## Shisa6, Shisa family member 6, Rattus norvegicus

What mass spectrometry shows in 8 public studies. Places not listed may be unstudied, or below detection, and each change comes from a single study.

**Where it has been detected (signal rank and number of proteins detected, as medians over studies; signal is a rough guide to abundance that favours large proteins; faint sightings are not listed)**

  cerebellum molecular layer — rank 1000 of 5100 (1 study)
  hippocampus — rank 1300 of 4800 (7 studies, 930 to 5200)
  cerebellar white matter — rank 2400 of 4900 (1 study)

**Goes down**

  NHE6 knockout vs wild type, in hippocampus of 8.5-month-old male rats: 1.4-fold (n=7)